# Cryaa Alpha-crystallin A chain in Mus musculus [P24622]

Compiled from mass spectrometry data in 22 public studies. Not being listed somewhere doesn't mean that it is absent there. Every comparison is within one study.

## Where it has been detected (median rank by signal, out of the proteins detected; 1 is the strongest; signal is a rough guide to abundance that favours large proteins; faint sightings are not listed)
- lens [no. 1 of 3100 (2 studies)]
- lens fiber cells [no. 1 of 2300 (1 study)]
- retina [no. 190 of 4500 (10 studies, middle half 110 to 1400)]
- cornea [no. 250 of 1000 (2 studies, 230 to 280)]
- embryo head [no. 2000 of 7400 (1 study)]
- thoracic aorta [no. 2800 of 7900 (1 study)]
- neural retina [no. 2600 of 6200 (2 studies, 290 to 5000)]

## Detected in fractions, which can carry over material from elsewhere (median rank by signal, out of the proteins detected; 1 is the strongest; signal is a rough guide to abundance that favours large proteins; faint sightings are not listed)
- lens, membranes [no. 1 of 330 (1 study)]
- lens, cytoskeleton [no. 1 of 200 (1 study)]
- retina, membranes [no. 74 of 4200 (1 study)]
- retina photoreceptor segments, photoreceptor segments [no. 450 of 3000 (1 study)]

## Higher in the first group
- postnatal day 1 vs embryonic day 15.5, wild type, in whole lenses of postnatal day 1 C57BL/6J mice vs whole lenses of embryonic day 15.5 C57BL/6J mice: 2.8× (n=3)
- postnatal day 30 vs postnatal day 1, wild type, in whole lenses of postnatal day 30 C57BL/6J mice vs whole lenses of postnatal day 1 C57BL/6J mice: 2.2× (n=3)

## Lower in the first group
- K6W-Ub transgenic vs wild type, at postnatal day 1, in whole lenses of postnatal day 1 C57BL/6J mice: 1.5× (n=3)

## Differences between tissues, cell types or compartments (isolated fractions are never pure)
- outer nuclear layer vs photoreceptor segments, in control mice, in Mus musculus: 5.8× lower (n=6)